**Isg20l2 (Interferon-stimulated 20 kDa exonuclease-like 2) in Mus musculus**

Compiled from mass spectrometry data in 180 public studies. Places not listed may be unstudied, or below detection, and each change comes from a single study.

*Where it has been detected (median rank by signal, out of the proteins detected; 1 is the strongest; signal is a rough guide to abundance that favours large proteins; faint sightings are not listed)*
* paw skin; rank 570 of 6900 (2 studies, 420 to 710)
* intestinal epithelial cells; rank 880 of 7300 (1 study)
* T cells; rank 1200 of 6100 (3 studies, 1100 to 2900)
* B cells; rank 1300 of 6000 (3 studies, 950 to 2800)
* naive CD8+ T cells; rank 1300 of 4700 (2 studies, 1200 to 1400)
* Y1 cells; rank 1100 of 3400 (1 study)
* E0771 cells; rank 1500 of 6000 (1 study)
* spleen B cells; rank 1700 of 5900 (2 studies, 1700 to 1800)
* muscle stem cells; rank 1800 of 5900 (2 studies, 1200 to 2300)
* B16-F10 cells; rank 2000 of 7400 (1 study)
* retinal progenitor cells; rank 1600 of 4700 (1 study)
* activated B cells; rank 2200 of 7800 (2 studies, 2100 to 2200)
* induced regulatory T cells; rank 1500 of 3800 (1 study)
* marginal zone B cells; rank 1800 of 4900 (1 study)
* splenic marginal zone B cells; rank 1800 of 4900 (1 study)
* preMegE bone marrow progenitors; rank 1700 of 4200 (1 study)
* pluripotent stem cells; rank 2200 of 7000 (1 study)
* CD8+ T cells; rank 2200 of 6600 (13 studies, middle half 1900 to 2300)
* microglia; rank 2400 of 7000 (3 studies, 1600 to 4000)
* preCFU-E bone marrow progenitors; rank 1900 of 4400 (1 study)
* CGR8 cells; rank 2200 of 6000 (1 study)
* LLC cells; rank 2100 of 5500 (1 study)
* CD4+ T cells; rank 2400 of 7100 (6 studies, 1400 to 4000)
* blood progenitor cells; rank 2700 of 8300 (1 study)
* bone marrow-derived macrophages; rank 2400 of 6300 (2 studies, 560 to 4100)
* embryo head; rank 2600 of 7400 (1 study)
* KP-1 cells; rank 1800 of 3600 (1 study)
* lymph node T cells; rank 2600 of 7000 (1 study)
* embryo; rank 2400 of 5700 (1 study)
* fetal liver HSPCs; rank 1900 of 3800 (1 study)
* pancreatic cancer organoids; rank 2300 of 5100 (1 study)
* J774A.1 cells; rank 2500 of 5900 (1 study)
* embryonic stem cells; rank 2300 of 5000 (19 studies, middle half 2000 to 2700)
* Th2 cells; rank 2800 of 7200 (2 studies, 2000 to 3600)
* bone marrow monocytes; rank 2100 of 4100 (1 study)
* C2C12 cells; rank 2900 of 7200 (1 study)
* bone marrow pro/pre-B cells; rank 2300 of 4200 (1 study)
* BV-2 cells; rank 2800 of 6200 (3 studies, 2800 to 4200)
* KPK cells; rank 2200 of 3700 (1 study)
* head; rank 2800 of 5800 (1 study)
* MutuDC cells; rank 2900 of 6400 (1 study)
* natural killer cells; rank 2500 of 4600 (1 study)
* fibroblasts; rank 2500 of 4800 (1 study)
* ML-1 cells; rank 3100 of 7000 (1 study)
* RAW264.7 cells; rank 2700 of 5300 (3 studies, 2300 to 3200)
* gonadal white adipocytes; rank 3300 of 7600 (1 study)
* primary myoblasts; rank 2700 of 5000 (2 studies, 2500 to 2800)
* immortalized bone marrow-derived macrophages; rank 2800 of 5600 (2 studies, 2800 to 2900)
* Neuro-2a cells; rank 3300 of 7200 (2 studies, 2500 to 4100)
* γδT17 cells; rank 3100 of 6100 (1 study)
* MH22a cells; rank 3100 of 6300 (1 study)
* cytotoxic T cells; rank 3200 of 6600 (5 studies, 2500 to 3600)
* intestinal organoids; rank 2900 of 5300 (2 studies)
* naive CD4+ T cells; rank 2500 of 3800 (1 study)
* lineage-negative bone marrow cells; rank 2600 of 4000 (1 study)
* colon epithelium (Mus musculus with Citrobacter rodentium); rank 3300 of 6300 (1 study)
* IMG microglial cells; rank 3600 of 7700 (2 studies, 3200 to 4000)
* spleen; rank 3600 of 7800 (8 studies, middle half 2400 to 4100)
* mast cells; rank 3300 of 6600 (1 study)
* peritoneal exudate cells; rank 2900 of 4700 (1 study)
* spinal cord stem cell cultures; rank 2900 of 4900 (1 study)
* hepatoma cells; rank 3900 of 8600 (1 study)
* gastruloids; rank 3000 of 5000 (1 study)
* stomach; rank 3800 of 8000 (2 studies, 1700 to 5900)
* Hepa 1-6 cells; rank 3400 of 6100 (2 studies, 1400 to 5400)
* peritoneal macrophages; rank 3600 of 6800 (1 study)
* somites; rank 3800 of 7500 (1 study)
* spermatogonia; rank 3800 of 7300 (1 study)
* anterior presomitic mesoderm; rank 3900 of 7500 (1 study)
* small cell lung cancer cells; rank 3400 of 5700 (1 study)
* blastocyst; rank 3300 of 5200 (2 studies, 2800 to 3700)
* bone marrow inflammatory monocytes; rank 3700 of 6700 (1 study)
* posterior presomitic mesoderm; rank 3900 of 7400 (1 study)
* LM3 cells; rank 3500 of 5800 (1 study)
* spermatocytes; rank 3900 of 7000 (1 study)
* embryonic fibroblasts; rank 3700 of 6500 (13 studies, middle half 3100 to 4000)
* neuroblastoma tumor; rank 4300 of 8200 (2 studies, 4200 to 4300)
* thymus; rank 4200 of 7900 (2 studies, 3200 to 5200)
* pancreatic cancer cells; rank 4000 of 7100 (1 study)
* Ba/F3 cells; rank 3500 of 5300 (2 studies, 3400 to 3500)
* round spermatids; rank 4000 of 7000 (1 study)
* hematopoietic progenitor cells; rank 3900 of 6600 (1 study)
* colon epithelial cells; rank 3800 of 6200 (2 studies, 3200 to 4300)
* cancer-associated fibroblasts; rank 3600 of 5500 (1 study)
* NIH-3T3 cells; rank 4000 of 6800 (3 studies, 3100 to 4700)
* ovary; rank 4300 of 7900 (1 study)
* splenic red pulp macrophages; rank 4000 of 6400 (1 study)
* AML cells; rank 3900 of 5600 (1 study)
* spinal cord macrophages; rank 4700 of 8400 (1 study)
* glomerulus; rank 4500 of 7400 (2 studies, 3200 to 5800)
* tenocytes; rank 4200 of 6200 (1 study)
* liver; rank 4400 of 6500 (1 study)
* glomeruli; rank 5400 of 9700 (1 study)
* podocytes; rank 5000 of 7400 (1 study)
* MIN6 cells; rank 5300 of 8300 (1 study)
* lung; rank 5400 of 8400 (3 studies, 4900 to 6700)
* kidney glomerulus; rank 5600 of 8800 (1 study)
* visceral adipose tissue; rank 5800 of 8700 (1 study)
* testis; rank 6100 of 9500 (2 studies, 5100 to 7100)
* subcutaneous adipose tissue; rank 5900 of 8700 (1 study)

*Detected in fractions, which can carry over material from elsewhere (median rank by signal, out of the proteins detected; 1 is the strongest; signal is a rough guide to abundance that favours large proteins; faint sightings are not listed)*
* pluripotent stem cells, chromatin; rank 610 of 5600 (1 study)
* embryonic stem cells, nucleus; rank 1000 of 6700 (1 study)
* embryonic stem cells, chromatin; rank 900 of 3500 (5 studies, 410 to 1100)
* C2C12 cells, nucleus; rank 1200 of 5800 (1 study)
* early differentiated embryonic stem cells, chromatin; rank 1200 of 4200 (1 study)

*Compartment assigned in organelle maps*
* nucleus, non-chromatin; E14TG2a cells

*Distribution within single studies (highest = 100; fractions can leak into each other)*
* microglia 100, BV-2 cells 26, cultured microglia 12
* paw skin 100, sciatic nerve 3, dorsal root ganglion 2

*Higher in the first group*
* 8-cell embryo vs 4-cell embryo, in mouse oocytes and preimplantation embryos: quantified only in 8-cell (n=3)
* CYLD-deficient vs wild-type, day 4 of reprogramming, in mouse embryonic fibroblasts and early iPSC colonies during reprogramming with Yamanaka factors: 1.7x (n=3)
* 72 h vs 0 h, in mouse embryonic stem cell-derived gastruloids: 1.9x (n=3)
* LPS (12 h) vs untreated, in immortalised bone marrow-derived macrophages (iBMDM) from mice, control sgRNA: 1.7x (n=4)
* LPS (6 h) vs untreated, in MARCKS knockout cells, in immortalized mouse macrophages with CRISPR MARCKS knockout: 2.8x (n=3)
* LPS (24 h) vs untreated, in MARCKS knockout cells, in immortalized mouse macrophages with CRISPR MARCKS knockout: 2.9x (n=3)
* wild-type Citrobacter rodentium infection vs uninfected, in intestinal epithelial cells isolated from the colon of mice: 1.4x (n=2)
* cerulein-induced acute pancreatitis vs sham, in pancreas of mice: 1.9x (n=6)
* round spermatids vs late diplotene spermatocytes, in sorted male germ cells from mouse testis: 1.8x (n=3)

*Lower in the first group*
* LPS + IL-4 stimulation vs naive, in primary B cells from mouse lymph nodes, activated in culture: 1.6x (n=3)
* activated vs naive, in primary B cells from mouse lymph nodes: 2x (n=3)
* anti-CD40 (40 h) vs naive, in B cells purified from lymph nodes of adult C57BL/6 mice: 1.6x (n=3)
* anti-CD40 + IL-4 (40 h) vs naive, in B cells purified from lymph nodes of adult C57BL/6 mice: 2.6x (n=3)
* anti-IgM (40 h) vs naive, in B cells purified from lymph nodes of adult C57BL/6 mice: 2.3x (n=3)
* anti-IgM + anti-CD40 (40 h) vs naive, in B cells purified from lymph nodes of adult C57BL/6 mice: 2.2x (n=3); this study has 2 more such comparisons
* Compound 27 Elovl1 inhibitor (5 days) vs vehicle, in cytoplasmic fraction of bone marrow cells from INR leukemic mice co-cultured with bone marrow endothelial cells: 2.7x (n=3)
* C. rodentium-attached vs non-attached cells, wild-type infection at 6 dpi, in EpCAM+ colonic epithelial cells sorted from distal colon of C57BL/6 mice: 1.5x (n=3)
* C. rodentium-attached vs non-attached cells, CRM12 infection at 6 dpi, in EpCAM+ colonic epithelial cells sorted from distal colon of C57BL/6 mice: 1.3x (n=3)
* Lrrc58 siRNA B vs scramble siRNA, in primary hepatocytes isolated from mouse liver, cultured: 1.4x (n=5)
* differentiated enterocyte-like state (Wnt inhibition with IWP-2) vs crypt-like state (Wnt stimulation with CHIR99021), in mini-gut organoids grown from mouse Lgr5+ intestinal stem cells in Matrigel: 4.5x (n=3)
* differentiated (Wnt inhibition, IWP-2) vs crypt-like (Wnt stimulation, CHIR99021), in mini-gut organoids grown in Matrigel from mouse Lgr5+ intestinal stem cells: 4.5x (n=3)
* Slc33a1 knockout with empty vector vs Slc33a1 cDNA add-back, in Slc33a1 knockout KPK mouse lung cancer cells: 1.7x (n=3)
* IL-4 and IL-33 vs untreated, in cultured primary mouse mast cells: 1.6x (n=4)
* IgE, IL-4 and IL-33 vs untreated, in cultured primary mouse mast cells: 1.9x (n=4)
* E17 vs E15.5, in polysome fraction from neocortex of CD-1 mice: 2.2x (n=3)
* valinomycin vs vehicle, in mouse NIH-3T3 fibroblasts: 2.8x (n=3)
* postnatal day 5 vs day 2, in oocytes isolated from mouse ovaries: quantified only in P2 (n=6)

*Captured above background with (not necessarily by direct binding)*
* HA-IKZF1 wild-type pull-down vs control cells pull-down, in anti-HA pull-downs from mouse B3 pre-B cells: quantified only in IKZF1 wild type (n=3)
* EU-labelled vs no-EU control, 0 h of NANOG degradation, in EU-RNA click-chemistry pull-downs from mouse embryonic stem cells: quantified only in EU 0 h (n=3)
* EU-labelled vs no-EU control, 2 h of NANOG degradation, in EU-RNA click-chemistry pull-downs from mouse embryonic stem cells: quantified only in EU 2 h (n=3)
* anti-PER2 immunoprecipitation vs IgG control, wild-type extract, in immunoprecipitates from liver nuclear extracts of mice: 2.6x (n=2)
* anti-PER2 immunoprecipitation from wild-type vs Per1/2 knockout extract, in immunoprecipitates from liver nuclear extracts of mice: 2.1x (n=2)
* Biotin-pd7SK pull-down vs scrambled Biotin-scr control, in streptavidin pull-downs with biotinylated RNA oligonucleotides from lysate of mouse NSC-34 cells: 10x (n=3)
* EED pull-down from wild-type vs Eed knockout cells, in anti-EED pull-downs from mouse trophoblast stem cells: 4.8x (n=3)